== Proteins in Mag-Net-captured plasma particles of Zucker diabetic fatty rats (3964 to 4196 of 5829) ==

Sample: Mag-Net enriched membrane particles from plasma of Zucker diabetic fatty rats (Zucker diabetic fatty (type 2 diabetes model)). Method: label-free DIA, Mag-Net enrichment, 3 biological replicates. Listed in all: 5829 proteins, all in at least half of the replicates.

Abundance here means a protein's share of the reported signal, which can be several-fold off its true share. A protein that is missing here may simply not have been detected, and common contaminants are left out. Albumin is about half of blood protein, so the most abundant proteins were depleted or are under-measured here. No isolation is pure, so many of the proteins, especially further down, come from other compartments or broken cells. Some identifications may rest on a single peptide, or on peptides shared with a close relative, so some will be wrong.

• Arl15 (ADP-ribosylation factor like GTPase 15); 6.4 ppm
• Plet1 (Placenta-expressed transcript 1 protein); 6.4 ppm
• Memo1 (Protein MEMO1); 6.4 ppm
• Fbxw2 (F-box/WD repeat-containing protein 2); 6.4 ppm
• Gigyf2 (GRB10 interacting GYF protein 2); 6.4 ppm
• Gnb5 (Guanine nucleotide-binding protein subunit beta-5); 6.4 ppm
• Cnpy3 (Canopy FGF signaling regulator 3); 6.4 ppm
• Adh1 (Alcohol dehydrogenase 1); 6.4 ppm
• Ceacam4 (CEA cell adhesion molecule 4); 6.3 ppm
• Rbm8a (RNA-binding protein 8A); 6.3 ppm
• Wdfy4 (WDFY family member 4); 6.3 ppm
• Cers6 (Ceramide synthase 6); 6.3 ppm
• Mrpl15 (39S ribosomal protein L15, mitochondrial); 6.3 ppm
• Hsd3b5 (NADPH-dependent 3-keto-steroid reductase Hsd3b5); 6.3 ppm
• Nae1 (NEDD8-activating enzyme E1 regulatory subunit); 6.3 ppm
• Pals1 (Protein PALS1); 6.3 ppm
• Gcc2 (GRIP and coiled-coil domain-containing protein 2); 6.3 ppm
• Akr1b7 (Aldo-keto reductase family 1 member B7); 6.3 ppm
• Ddrgk1 (DDRGK domain-containing protein 1); 6.3 ppm
• Stx17 (Syntaxin-17); 6.3 ppm
• Snx33 (Sorting nexin); 6.3 ppm
• Mtcl1 (Microtubule crosslinking factor 1); 6.3 ppm
• Kntc1 (Kinetochore associated 1); 6.3 ppm
• Tab2 (TGF-beta-activated kinase 1 and MAP3K7-binding protein 2); 6.3 ppm
• Taok2 (Serine/threonine-protein kinase TAO2); 6.3 ppm
• Otulin (ubiquitinyl hydrolase 1); 6.3 ppm
• Srp68 (Signal recognition particle subunit SRP68); 6.2 ppm
• Abhd5 (1-acylglycerol-3-phosphate O-acyltransferase ABHD5); 6.2 ppm
• Dnajc16 (DnaJ homolog subfamily C member 16); 6.2 ppm
• Pigs (GPI-anchor transamidase component PIGS); 6.2 ppm
• Srp54 (Signal recognition particle subunit SRP54); 6.2 ppm
• Ccndbp1 (Cyclin-D1-binding protein 1); 6.2 ppm
• Psd4 (Pleckstrin and Sec7 domain containing 4); 6.2 ppm
• Ddx3y (RNA helicase); 6.2 ppm
• Ermap (Erythroblast membrane associated protein (Scianna blood group)); 6.2 ppm
• Mfsd5 (Molybdate-anion transporter); 6.2 ppm
• Acp6 (Acid phosphatase 6, lysophosphatidic); 6.2 ppm
• Rilp (Rab interacting lysosomal protein); 6.2 ppm
• Vps37c (VPS37C subunit of ESCRT-I); 6.2 ppm
• Elp5 (Elongator complex protein 5); 6.2 ppm
• Ubap1 (Ubiquitin-associated protein 1); 6.2 ppm
• Insr (Insulin receptor); 6.2 ppm
• Col11a1 (Collagen alpha-1(XI) chain); 6.2 ppm
• Hdac5 (Histone deacetylase); 6.2 ppm
• Atg4a (Cysteine protease); 6.2 ppm
• Coasy (Coenzyme A synthase); 6.2 ppm
• Slc35d3 (Solute carrier family 35, member D3); 6.2 ppm
• Rpap3 (RNA polymerase II-associated protein 3); 6.2 ppm
• Tmem109 (Voltage-gated monoatomic cation channel TMEM109); 6.2 ppm
• Gnb1l (G protein subunit beta 1 like); 6.2 ppm
• Chmp1b2 (Similar to RIKEN cDNA 2610002M06); 6.1 ppm
• Als2cl (ALS2 C-terminal like); 6.1 ppm
• Lrrc4b (Leucine-rich repeat-containing protein 4B); 6.1 ppm
• Atxn10 (Ataxin-10); 6.1 ppm
• Stab1 (Stabilin 1); 6.1 ppm
• Spart (Spartin); 6.1 ppm
• Cnot2 (CCR4-NOT transcription complex, subunit 2); 6.1 ppm
• Dtnbp1 (Dysbindin); 6.1 ppm
• Casp7 (Caspase 7); 6.1 ppm
• ENSRNOG00000069443 (Heterogeneous nuclear ribonucleoprotein Q acidic domain-containing protein); 6.1 ppm
• Pcm1 (Pericentriolar material 1); 6.1 ppm
• Fundc2 (FUN14 domain containing 2); 6.1 ppm
• Psat1 (Phosphoserine aminotransferase); 6.1 ppm
• Adgra3 (Adhesion G protein-coupled receptor A3); 6.1 ppm
• Ip6k1 (Inositol hexakisphosphate kinase 1); 6.1 ppm
• Kctd14 (Potassium channel tetramerization domain containing 14); 6.1 ppm
• Ankrd27 (Ankyrin repeat domain 27); 6.1 ppm
• Ifi30 (Gamma-interferon-inducible lysosomal thiol reductase); 6.1 ppm
• Trafd1 (TRAF-type zinc finger domain-containing protein 1); 6.1 ppm
• Synj2bp (Synaptojanin-2-binding protein); 6.1 ppm
• Bpifb4 (BPI fold-containing family B member 4); 6 ppm
• Pfkfb3 (6-phosphofructo-2-kinase/fructose-2,6-bisphosphatase 3); 6 ppm
• Slc15a4 (Solute carrier family 15 member 4); 6 ppm
• Umod (Uromodulin); 6 ppm
• S100a6 (Protein S100-A6); 6 ppm
• Tspan6 (Tetraspanin); 6 ppm
• Tm9sf1 (Transmembrane 9 superfamily member 1); 6 ppm
• Pde6d (Retinal rod rhodopsin-sensitive cGMP 3',5'-cyclic phosphodiesterase subunit delta); 6 ppm
• Arpp19 (cAMP-regulated phosphoprotein 19); 6 ppm
• Llgl2 (LLGL scribble cell polarity complex component 2); 6 ppm
• Bfar (Bifunctional apoptosis regulator); 6 ppm
• Rab22a (RAB22A, member RAS oncogene family); 6 ppm
• Arfgap3 (ADP-ribosylation factor GTPase-activating protein 3); 6 ppm
• Mfap5 (Microfibril associated protein 5); 6 ppm
• Ppp2r2d (Serine/threonine-protein phosphatase 2A 55 kDa regulatory subunit B delta isoform); 6 ppm
• Ireb2 (Iron-responsive element-binding protein 2); 6 ppm
• Jmy (Junction mediating and regulatory protein, p53 cofactor); 6 ppm
• Pla2g15 (Lysosomal phospholipase A and acyltransferase); 6 ppm
• Tmem59 (Transmembrane protein 59); 6 ppm
• Snrpd1 (Small nuclear ribonucleoprotein Sm D1); 6 ppm
• Sco1 (Synthesis of cytochrome C oxidase 1); 6 ppm
• Lmbrd2 (LMBR1 domain containing 2); 6 ppm
• Gpr157 (G-protein coupled receptor 157); 6 ppm
• Slc39a11 (Zinc transporter ZIP11); 6 ppm
• Tfam (Transcription factor A, mitochondrial); 6 ppm
• Pggt1b (Geranylgeranyl transferase type-1 subunit beta); 6 ppm
• Mcm2 (DNA replication licensing factor MCM2); 6 ppm
• Pals2 (Membrane palmitoylated protein 6); 6 ppm
• Sec24a (SEC24 homolog A, COPII coat complex component); 5.9 ppm
• Igdcc4 (Immunoglobulin superfamily, DCC subclass, member 4); 5.9 ppm
• Pigm (GPI alpha-1,4-mannosyltransferase I, catalytic subunit); 5.9 ppm
• Usp19 (Ubiquitin carboxyl-terminal hydrolase 19); 5.9 ppm
• Strada (STE20-related kinase adapter protein alpha); 5.9 ppm
• Gamt (Guanidinoacetate N-methyltransferase); 5.9 ppm
• Aatk (Apoptosis-associated tyrosine kinase); 5.9 ppm
• Irak4 (Interleukin-1 receptor-associated kinase 4); 5.9 ppm
• LOC100363522 (Ig-like domain-containing protein); 5.9 ppm
• Csnk1e (Casein kinase 1 epsilon); 5.9 ppm
• Slc35b1 (Solute carrier family 35 member B1); 5.9 ppm
• Ddx42 (DEAD-box helicase 42); 5.9 ppm
• Cfl2 (Cofilin 2); 5.9 ppm
• Mecr (Enoyl-[acyl-carrier-protein] reductase, mitochondrial); 5.9 ppm
• Usp45 (Ubiquitin carboxyl-terminal hydrolase); 5.9 ppm
• Evl (Ena/VASP-like protein); 5.9 ppm
• Chpf2 (Hexosyltransferase); 5.9 ppm
• Pdpr (Pyruvate dehydrogenase phosphatase regulatory subunit); 5.9 ppm
• Rit1 (Ras-like without CAAX 1); 5.9 ppm
• Bcas3 (BCAS3, microtubule associated cell migration factor); 5.9 ppm
• Uap1l1 (UDP-N-acetylglucosamine pyrophosphorylase 1 like 1); 5.9 ppm
• Stard3nl (STARD3 N-terminal like); 5.9 ppm
• Dhx29 (ATP-dependent RNA helicase DHX29); 5.9 ppm
• Trappc14 (Trafficking protein particle complex subunit 14); 5.9 ppm
• Exosc2 (Ribosomal RNA-processing protein 4); 5.8 ppm
• Coq7 (NADPH-dependent 3-demethoxyubiquinone 3-hydroxylase, mitochondrial); 5.8 ppm
• P4ha1 (Prolyl 4-hydroxylase subunit alpha-1); 5.8 ppm
• Mib1 (RING-type E3 ubiquitin transferase); 5.8 ppm
• Serpinb6b (Serine (or cysteine) peptidase inhibitor, clade B, member 6b); 5.8 ppm
• Bach1 (BTB domain and CNC homolog 1); 5.8 ppm
• Pum2 (Pumilio RNA-binding family member 2); 5.8 ppm
• Wdr47 (WD repeat domain 47); 5.8 ppm
• Napsa (Napsin A aspartic peptidase); 5.8 ppm
• Crbn (Protein cereblon); 5.8 ppm
• Cdh3 (Cadherin 3); 5.8 ppm
• Ndufv3 (NADH dehydrogenase [ubiquinone] flavoprotein 3, mitochondrial); 5.8 ppm
• Larp4b (La ribonucleoprotein 4B); 5.8 ppm
• Pex6 (Peroxisomal ATPase PEX6); 5.8 ppm
• Dnajc19 (DnaJ heat shock protein family (Hsp40) member C19); 5.8 ppm
• Dop1b (DOP1 leucine zipper like protein B); 5.8 ppm
• Brat1 (BRCA1-associated ATM activator 1); 5.8 ppm
• Poln (DNA polymerase nu); 5.8 ppm
• Tsc22d3 (TSC22 domain family protein 3); 5.8 ppm
• Slc35c1 (Solute carrier family 35 member C1); 5.8 ppm
• St3gal6 (Type 2 lactosamine alpha-2,3-sialyltransferase); 5.8 ppm
• Pigg (GPI ethanolamine phosphate transferase 2); 5.8 ppm
• Prss23 (Serine protease 23); 5.8 ppm
• ENSRNOG00000063399 (G-protein coupled receptors family 1 profile domain-containing protein); 5.8 ppm
• Scg2 (Secretogranin-2); 5.8 ppm
• Ero1b (Endoplasmic reticulum oxidoreductase 1 beta); 5.8 ppm
• Ago2 (Protein argonaute-2); 5.7 ppm
• Mmut (Methylmalonyl-CoA mutase, mitochondrial); 5.7 ppm
• Rpa1 (Replication protein A subunit); 5.7 ppm
• Nherf2 (Na(+)/H(+) exchange regulatory cofactor NHE-RF2); 5.7 ppm
• Tbc1d13 (TBC1 domain family, member 13); 5.7 ppm
• Fam53b (Family with sequence similarity 53, member B); 5.7 ppm
• Fech (Ferrochelatase); 5.7 ppm
• Unk (Unk zinc finger); 5.7 ppm
• ENSRNOG00000063277 (Ig-like domain-containing protein); 5.7 ppm
• Abcc5 (ATP-binding cassette sub-family C member 5); 5.7 ppm
• Amy1 (Alpha-amylase); 5.7 ppm
• AABR07026797.1 (RRM domain-containing protein); 5.7 ppm
• Kctd1 (BTB/POZ domain-containing protein KCTD1); 5.7 ppm
• Scrn3 (Secernin 3); 5.7 ppm
• Lrg1 (Leucine-rich alpha-2-glycoprotein 1); 5.7 ppm
• Hmgcs2 (Hydroxymethylglutaryl-CoA synthase, mitochondrial); 5.7 ppm
• Dennd1c (DENN/MADD domain containing 1C); 5.7 ppm
• Acot7 (Cytosolic acyl coenzyme A thioester hydrolase); 5.7 ppm
• Ugt2b1 (UDP-glucuronosyltransferase 2B1); 5.7 ppm
• Pla2g12b (Phospholipase A2, group XIIB); 5.7 ppm
• Mrps17 (Mitochondrial ribosomal protein S17); 5.7 ppm
• Pi4k2a (Phosphatidylinositol 4-kinase type 2-alpha); 5.7 ppm
• Kiaa2013 (Similar to RIKEN cDNA 2510039O18); 5.7 ppm
• Dnajc1 (DnaJ heat shock protein family (Hsp40) member C1); 5.7 ppm
• Akap13 (A-kinase anchor protein 13); 5.7 ppm
• Wnk2 (non-specific serine/threonine protein kinase); 5.7 ppm
• Ppp1r11 (E3 ubiquitin-protein ligase PPP1R11); 5.7 ppm
• Eftud2 (116 kDa U5 small nuclear ribonucleoprotein component); 5.6 ppm
• Limk1 (LIM domain kinase 1); 5.6 ppm
• Stard3 (StAR-related lipid transfer protein 3); 5.6 ppm
• Poglut1 (Protein O-glucosyltransferase 1); 5.6 ppm
• Msmo1 (Methylsterol monooxygenase 1); 5.6 ppm
• Crip1 (Cysteine-rich protein 1); 5.6 ppm
• Clpx (ATP-dependent clpX-like chaperone, mitochondrial); 5.6 ppm
• Ccdc85a (Coiled-coil domain containing 85A); 5.6 ppm
• Kdsr (3-dehydrosphinganine reductase); 5.6 ppm
• Ptar1 (Protein prenyltransferase alpha subunit repeat containing 1); 5.6 ppm
• ENSRNOG00000068499 (Ig-like domain-containing protein); 5.6 ppm
• Fbxw11 (F-box and WD repeat domain containing 11); 5.6 ppm
• Siae (Sialate O-acetylesterase); 5.6 ppm
• Q4V7A5 (Uncharacterized protein C11orf24 homolog); 5.6 ppm
• Lysmd1 (LysM and putative peptidoglycan-binding domain-containing protein 1); 5.6 ppm
• Cideb (Cell death-inducing DFFA-like effector b); 5.6 ppm
• Adgre1 (Adhesion G protein-coupled receptor E2); 5.6 ppm
• Ugt1a1 (UDP-glucuronosyltransferase 1A1); 5.6 ppm
• Tom1l1 (TOM1-like protein 1); 5.6 ppm
• Rassf2 (Ras association domain-containing protein 2); 5.6 ppm
• Pnpla2 (Patatin-like phospholipase domain-containing protein 2); 5.6 ppm
• ENSRNOG00000069250 (Ig-like domain-containing protein); 5.6 ppm
• Haus5 (HAUS augmin-like complex, subunit 5); 5.6 ppm
• Gsk3a (Glycogen synthase kinase-3 alpha); 5.6 ppm
• Stx2 (Syntaxin-2); 5.5 ppm
• Golga5 (Golgin subfamily A member 5); 5.5 ppm
• Aph1b (Gamma-secretase subunit APH-1); 5.5 ppm
• Slc41a3 (Solute carrier family 41 member 3); 5.5 ppm
• Fam20b (FAM20B, glycosaminoglycan xylosylkinase); 5.5 ppm
• Crls1 (Cardiolipin synthase (CMP-forming)); 5.5 ppm
• Galnt5 (Polypeptide N-acetylgalactosaminyltransferase 5); 5.5 ppm
• Mri1 (Methylthioribose-1-phosphate isomerase); 5.5 ppm
• Tprn (Taperin); 5.5 ppm
• Ddi2 (DNA damage inducible 1 homolog 2); 5.5 ppm
• Pi4kb (Phosphatidylinositol 4-kinase beta); 5.5 ppm
• Tcf25 (Ribosome quality control complex subunit TCF25); 5.5 ppm
• Clcn7 (H(+)/Cl(-) exchange transporter 7); 5.5 ppm
• Hs3st3b1 (Sulfotransferase); 5.5 ppm
• Mvk (Mevalonate kinase); 5.5 ppm
• Srsf1 (Serine/arginine-rich splicing factor 1); 5.5 ppm
• Adprs (ADP-ribosylserine hydrolase); 5.5 ppm
• Skic3 (Tetratricopeptide repeat domain 37); 5.5 ppm
• Ranbp10 (RAN binding protein 10); 5.5 ppm
• Gnpda1 (Glucosamine-6-phosphate isomerase); 5.5 ppm
• Mrpl10 (Large ribosomal subunit protein uL10m); 5.5 ppm
• Selenom (Selenoprotein M); 5.5 ppm
• Zwilch (Protein zwilch); 5.5 ppm
• Tmem65 (RGD1563224 protein); 5.5 ppm
• Gstm4 (Glutathione S-transferase Mu 4); 5.5 ppm
• Gpn1 (GPN-loop GTPase); 5.4 ppm
• Slamf6 (SLAM family member 6); 5.4 ppm
• Cd74 (H-2 class II histocompatibility antigen gamma chain); 5.4 ppm
• Pdcd4 (Programmed cell death protein 4); 5.4 ppm
• Herc2 (HECT-type E3 ubiquitin transferase); 5.4 ppm
• Ctbs (Di-N-acetylchitobiase); 5.4 ppm
• Commd3 (COMM domain-containing protein 3); 5.4 ppm
• Cryzl1 (Crystallin zeta like 1); 5.4 ppm
• Trabd (TraB domain containing); 5.4 ppm